== Clcn4 – H(+)/Cl(-) exchange transporter 4, Mus musculus [Q61418] ==

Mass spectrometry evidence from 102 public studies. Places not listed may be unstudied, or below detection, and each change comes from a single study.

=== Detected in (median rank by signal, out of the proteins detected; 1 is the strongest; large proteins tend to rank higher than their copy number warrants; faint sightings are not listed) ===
- primary neurons [no. 2100 of 9200 (1 study)]
- spinal cord stem cell cultures [no. 2000 of 7700 (1 study)]
- hippocampal neurons [no. 2100 of 7300 (2 studies)]
- retina [no. 2100 of 7300 (3 studies, 2100 to 3900)]
- cortex [no. 2400 of 6700 (1 study)]
- medial prefrontal cortex [no. 1600 of 2400 (1 study)]
- cerebellum [no. 2700 of 6600 (5 studies, 1700 to 3100)]
- striatum [no. 2900 of 7200 (4 studies, 1400 to 3900)]
- cortical neurons [no. 2600 of 6000 (3 studies, 2200 to 3300)]
- olfactory bulb [no. 2600 of 5200 (2 studies, 2400 to 2700)]
- thoracic aorta [no. 3300 of 7900 (1 study)]
- hypothalamus [no. 3000 of 6300 (3 studies, 2500 to 4200)]
- brain endothelial cells [no. 3200 of 7200 (1 study)]
- hippocampus [no. 2900 of 5800 (17 studies, middle half 2400 to 3900)]
- thalamus [no. 3900 of 8800 (1 study)]
- prefrontal cortex [no. 3200 of 5700 (2 studies, 2800 to 3600)]
- astrocytes [no. 3400 of 6200 (1 study)]
- kidney [no. 3800 of 7900 (5 studies, 2900 to 6000)]
- brain [no. 3300 of 6000 (19 studies, middle half 2500 to 4100)]
- kidney glomerulus [no. 4100 of 8800 (1 study)]
- cortical neurons (Mus musculus with West Nile virus) [no. 3200 of 4800 (1 study)]
- nucleus accumbens [no. 3400 of 5400 (1 study)]
- brainstem [no. 3300 of 5000 (2 studies, 2000 to 4600)]
- corpus callosum [no. 3400 of 5100 (2 studies, 2900 to 3800)]
- kidney tubules [no. 3900 of 6600 (1 study)]
- liver [no. 4000 of 6800 (7 studies, 1400 to 6500)]
- microglia [no. 4100 of 7400 (3 studies, 3800 to 4300)]
- skeletal muscle [no. 4200 of 7500 (2 studies, 3600 to 4900)]
- lung [no. 4500 of 8200 (6 studies, 1100 to 4900)]
- cerebral cortex [no. 4200 of 6800 (5 studies, 2100 to 4700)]
- hepatocytes [no. 4600 of 7700 (2 studies, 4300 to 4900)]
- embryonic fibroblasts [no. 4500 of 7300 (2 studies, 4000 to 5100)]
- spinal cord macrophages [no. 4900 of 8400 (1 study)]
- dorsal root ganglion [no. 5000 of 8800 (2 studies, 4800 to 5300)]
- CD8+ T cells [no. 4400 of 6500 (1 study)]
- cortical astrocytes [no. 4400 of 6500 (1 study)]
- forebrain [no. 5000 of 7600 (1 study)]
- hepatoma cells [no. 5900 of 8600 (1 study)]

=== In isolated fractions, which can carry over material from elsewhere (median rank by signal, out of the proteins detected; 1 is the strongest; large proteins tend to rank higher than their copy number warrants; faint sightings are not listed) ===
- B16-F10 cells, protein aggregates [no. 180 of 1400 (1 study)]
- striatum, synaptosomes [no. 1200 of 7800 (1 study)]
- brain, membranes [no. 1300 of 4600 (1 study)]

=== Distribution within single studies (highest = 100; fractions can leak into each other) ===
- dorsal spinal cord 100, dorsal root ganglion 50, paw skin 30, sciatic nerve 27

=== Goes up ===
- CYLD-deficient vs wild-type, day 3 of reprogramming, in mouse embryonic fibroblasts and early iPSC colonies during reprogramming with Yamanaka factors: 1.9-fold (n=3)
- 18 months vs 10 weeks of age, in frontal cortex of wild-type mice: 3.6-fold (n=4)
- 4 weeks vs 1 week of age, in kidney of C57BL/6J mice: 1.8-fold (n=10)

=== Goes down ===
- rapamycin vs no rapamycin, both with anti-IgM + anti-CD40 + IL-4, in primary B cells from mouse lymph nodes, activated in culture: quantified only in IgM+CD40+IL-4 (n=3)
- DSS colitis day 80 vs healthy, in decellularized extracellular matrix of colon from mice: 1.8-fold (n=5)

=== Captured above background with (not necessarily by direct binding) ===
- astrocyte TurboID endfoot pull-down vs tdTomato control pull-down, both PBS-injected, in streptavidin pull-downs of biotinylated proteins from isolated cortical blood vessels of adult mice with astrocyte-specific AAV expression: quantified only in TurboID PBS (n=3)
- astrocyte TurboID endfoot pull-down vs tdTomato control pull-down, both LPS-injected, in streptavidin pull-downs of biotinylated proteins from isolated cortical blood vessels of adult mice with astrocyte-specific AAV expression: quantified only in TurboID LPS (n=3)
- anti-TMEM9B pull-down from wild-type vs Tmem9b knockout mice, in antibody pull-downs from solubilized mouse brain membranes: 27-fold (n=3)

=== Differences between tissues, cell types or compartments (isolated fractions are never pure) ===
- dorsal spinal cord vs dorsal root ganglia, in Mus musculus: 2-fold higher (n=6)